# Cricetulus griseus I79_023986 – Nuclear fragile X mental retardation-interacting protein 2 [G3IJF2]

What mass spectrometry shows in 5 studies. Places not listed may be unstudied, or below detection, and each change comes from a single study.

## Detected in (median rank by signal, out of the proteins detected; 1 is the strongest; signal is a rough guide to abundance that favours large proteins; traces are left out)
CHO-K1GS cells; rank 840 of 4700 (1 study)
CHO-K1 cells; rank 1200 of 4400 (3 studies, 880 to 1300)
CHO cells; rank 770 of 1100 (1 study)

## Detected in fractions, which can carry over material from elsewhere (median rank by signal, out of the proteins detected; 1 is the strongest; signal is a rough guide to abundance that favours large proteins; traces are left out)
CHO cells, subcellular fractions pooled; rank 1200 of 4600 (1 study)